Mus musculus Fn3k, Fructosamine-3-kinase

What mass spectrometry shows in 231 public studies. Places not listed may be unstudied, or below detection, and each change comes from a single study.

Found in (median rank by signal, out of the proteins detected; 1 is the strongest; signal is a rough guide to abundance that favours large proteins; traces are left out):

• quadriceps muscle; #1000 of 4200 (2 studies)
• cardiomyocytes; #1300 of 5800 (2 studies, 910 to 1600)
• lens fiber cells; #800 of 2300 (1 study)
• midbrain; #1300 of 5100 (1 study)
• gastrocnemius muscle; #1100 of 3400 (5 studies, 720 to 1400)
• reticulocytes; #850 of 2000 (1 study)
• skeletal muscle; #1200 of 3000 (10 studies, middle half 950 to 1400)
• triceps brachii muscle; #1000 of 2000 (1 study)
• tibialis anterior muscle; #1000 of 2000 (3 studies, 920 to 1100)
• left ventricle; #1600 of 4700 (6 studies, 1300 to 2300)
• brainstem; #1600 of 5000 (2 studies, 1200 to 2000)
• heart left ventricle; #1600 of 4600 (4 studies, 1100 to 2100)
• hypothalamus; #1800 of 6000 (7 studies, 1400 to 2900)
• thalamus; #2300 of 8800 (1 study)
• frontal cortex; #1900 of 5400 (2 studies, 1600 to 2200)
• neural retina; #2000 of 6200 (2 studies, 1800 to 2300)
• heart; #1700 of 4200 (25 studies, middle half 1400 to 2000)
• primary neurons; #2500 of 9200 (1 study)
• corpus callosum; #1900 of 5100 (2 studies)
• cortex; #2200 of 6700 (1 study)
• right ventricle; #1900 of 4900 (3 studies, 1400 to 2600)
• hippocampal CA pyramidal cell layer; #1700 of 3800 (1 study)
• soleus muscle; #1900 of 4900 (4 studies, 1700 to 2200)
• spinal cord; #2100 of 5300 (2 studies, 1900 to 2300)
• ventral tegmental area; #1700 of 3200 (1 study)
• striatum; #2300 of 5700 (7 studies, 1400 to 3800)
• cerebellum; #2300 of 5500 (7 studies, 1100 to 2900)
• retina; #2100 of 4800 (9 studies, middle half 1900 to 2500)
• brain; #2400 of 5800 (31 studies, middle half 2200 to 2900)
• nucleus accumbens; #2300 of 5400 (1 study)
• cerebral cortex; #2500 of 6500 (8 studies, middle half 2000 to 3600)
• brain endothelial cells; #2500 of 6400 (2 studies, 1700 to 3300)
• left atrium; #2300 of 5300 (2 studies)
• prefrontal cortex; #2600 of 6200 (3 studies, 1500 to 2900)
• hippocampus; #2300 of 4900 (25 studies, middle half 2000 to 2700)
• dentate gyrus; #2300 of 4700 (1 study)
• diaphragm; #2600 of 6100 (1 study)
• brown adipose tissue; #2600 of 5600 (6 studies, 2200 to 3100)
• right atrium; #2500 of 5500 (2 studies, 2100 to 3000)
• rectus femoris muscle; #1800 of 2700 (1 study)
• spleen; #3100 of 8100 (4 studies, 2300 to 5100)
• bone marrow; #3100 of 7600 (2 studies, 2000 to 4200)
• pancreas; #3000 of 7400 (2 studies, 2800 to 3300)
• forebrain; #3100 of 7600 (1 study)
• kidney; #2700 of 5800 (14 studies, middle half 2400 to 2900)
• heart infarct border zone; #2000 of 2900 (1 study)
• kidney tubules; #3000 of 6100 (2 studies, 2500 to 3500)
• liver; #3000 of 5700 (41 studies, middle half 2500 to 3400)
• lung; #3800 of 8300 (2 studies, 3500 to 4000)
• adipose tissue; #3700 of 6500 (1 study)
• hepatocytes; #4100 of 7700 (2 studies, 3800 to 4500)
• astrocytes; #3900 of 6200 (1 study)
• thoracic aorta; #4700 of 7900 (1 study)
• gonadal adipose tissue; #4300 of 6400 (1 study)
• hippocampal neurons; #4900 of 8000 (1 study)
• large intestine; #4900 of 7300 (1 study)
• stomach; #5000 of 7400 (2 studies, 4800 to 5100)
• pancreatic islets; #5300 of 8400 (3 studies, 3000 to 5500)
• dorsal root ganglion; #5900 of 8800 (2 studies, 5300 to 6500)
• subcutaneous adipose tissue; #5900 of 8700 (1 study)
• visceral adipose tissue; #5900 of 8700 (1 study)
• glomeruli; #6600 of 9700 (1 study)

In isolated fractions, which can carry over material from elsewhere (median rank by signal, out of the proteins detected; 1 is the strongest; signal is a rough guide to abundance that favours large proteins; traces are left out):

• blood plasma, extracellular vesicles; #320 of 1500 (1 study)
• cerebral cortex, synaptosomes; #1000 of 8100 (1 study)
• hippocampus, synaptosomes; #1300 of 8100 (1 study)
• heart, mitochondria; #860 of 3000 (1 study)
• hippocampus, cytosol; #1400 of 7800 (1 study)
• kidney, nuclear extract; #1400 of 7200 (1 study)
• cerebral cortex, cytosol; #1500 of 8200 (1 study)
• heart left ventricle, soluble fraction; #1200 of 5500 (1 study)

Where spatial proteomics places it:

• cytoplasm; liver

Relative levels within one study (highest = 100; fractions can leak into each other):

• brain 100, liver 63, kidney 45
• brain 100, kidney 48, liver 37
• heart 100, skeletal muscle 81, brain 60, kidney 33, down to subcutaneous white adipose tissue 5
• dorsal spinal cord 100, sciatic nerve 37, dorsal root ganglion 16

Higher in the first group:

• 4 weeks vs 1 week of age, in brain of C57BL/6J mice: 4.7x (n=9)
• 4 weeks vs 1 week of age, in kidney of C57BL/6J mice: 2.7x (n=10)
• NPLC0393 vs no NPLC0393, both with CCl4, in liver of male C57BL/6 mice: 1.9x (n=3)
• 4 weeks vs 1 week of age, in liver of C57BL/6J mice: quantified only in 4 weeks (n=10)
• p62 T352A knock-in vs p62 wild type, both with hepatocyte Atg7 knockout, in cytoplasmic fraction of livers from 3-month-old C57BL/6 mice: 2.2x
• HCC recurrence vs no recurrence, in distant normal liver tissue of mice with hepatocellular carcinoma: 3x (n=7)
• 14-week-old vs 4-week-old females, in sciatic nerve of C57BL/6J mice: 2.2x (n=3)
• cold (5 °C) vs thermoneutral (30 °C), 3 weeks, in subcutaneous white adipose tissue of male C57BL/6J mice: 2.4x (n=5)

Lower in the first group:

• adenine-induced chronic kidney disease vs control diet, both vehicle-treated, in tibial bone marrow of adult male C57BL/6JCrl mice: 1.8x (n=5)
• COX10 knockout vs wild type, in gastrocnemius muscle of adult male mice: 1.8x (n=3)
• heterozygous Chchd10 mutant knock-in vs wild type, in heart tissue of mice: 2x (n=4)
• cardiac-specific Cox10 knockout vs wild type, in heart of young mice: 1.4x (n=5)
• Rbm20-R636Q homozygous (DCM) vs wild type, both given PBS, in hearts of mice: 1.4x (n=4)
• Rbm20 R636Q knock-in vs wild type, in NP-40 soluble fraction of left ventricles of 14-17 week old mice: 1.4x (n=6)
• type 2 diabetes (DMSO vehicle) vs healthy control, in hippocampus of adult mice: 2.1x (n=4)
• unilateral ureteral obstruction vs sham operation, in kidney of adult mice: quantified only in Sham (n=5)
• liver-specific Uox knockout vs control, in kidney of mice with hepatocyte-specific Uox deletion and control mice: 1.5x (n=6)
• CDAHFD vs regular chow, in liver of mice: 1.6x (n=6)
• CCl4 vs olive oil control, in liver of male C57BL/6 mice: 2.2x (n=3)
• hepatocyte Tsc1 knockout with RagA GTP vs wild type, in livers of adult female mice after 24 h fasting: 1.6x (n=4)
• advanced NASH (fibrotic) vs normal, in liver of mice: 1.7x (n=8)
• liver-specific Lonp1 knockout vs wild type, in liver of mice: 4x (n=3)
• hepatocyte-specific Atg7 knockout vs control, in cytoplasmic fraction of livers from 3-month-old C57BL/6 mice: 3.9x
• hepatocyte Atg7 knockout with p62 S351A vs control, in cytoplasmic fraction of livers from 3-month-old C57BL/6 mice: 3.5x
• partial hepatectomy vs control, in liver of mice: 1.6x (n=7)
• postnatal day 5 vs day 2, in oocytes isolated from mouse ovaries: quantified only in P2 (n=6)
• cerulein-induced acute pancreatitis vs sham, in pancreas of mice: 1.5x (n=6)
• Maea conditional knockout (Vav1-Cre) vs wild type, in sorted blood reticulocytes of mice: 1.3x (n=2)
• Pkp2 conditional knockout vs control, in right ventricle of mice: 1.8x (n=5)
• high-fat diet, L-NAME and chronic hypoxia vs standard chow diet, in right ventricle of adult mice: 1.7x (n=4)
• 4 weeks vs 1 week of age, in spleen of C57BL/6J mice: 2.1x (n=10)

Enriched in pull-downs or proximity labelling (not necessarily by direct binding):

• APEX2-CDK3 proximity labeling vs control AAV, in biotin-phenol proximity-labeled streptavidin pull-downs from AAV-infected primary mouse cortical neurons: 3.4x (n=3)

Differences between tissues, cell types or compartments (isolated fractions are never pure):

• dorsal spinal cord vs dorsal root ganglia, in Mus musculus: 6.5x higher (n=6)
• kidney vs brain, in Mus musculus: 2.2x lower (n=2)
• kidney vs brain, in Mus musculus: 2.1x lower (n=2)
• kidney vs liver, ZT4, in Mus musculus nuclear extract: 2.3x higher (n=3)
• kidney vs liver, ZT7, in Mus musculus nuclear extract: 1.9x higher (n=3)
• liver vs brain, in Mus musculus: 1.6x lower (n=2)
• liver vs brain, in Mus musculus: 2.7x lower (n=2)
• lung vs liver, ZT7, in Mus musculus nuclear extract: 3.4x lower (n=3)
• lung vs liver, ZT10, in Mus musculus nuclear extract: 4.1x lower (n=3)